**Dmel\CG9667 RE31520p, Drosophila melanogaster**

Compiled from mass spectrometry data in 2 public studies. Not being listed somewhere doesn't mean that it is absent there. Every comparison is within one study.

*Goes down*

  P. entomophila infection (6 h) vs uninfected, in dissected guts of adult male Drosophila melanogaster: 1.7x (n=5)
  P. entomophila infection (16 h) vs uninfected, in dissected guts of adult female Drosophila melanogaster: 2.3x (n=5)

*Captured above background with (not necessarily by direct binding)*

  poly(I:C) vs poly(C), in nucleic acid affinity pull-downs from lysates of Drosophila melanogaster S2 cells: quantified only in poly(I:C) (n=4)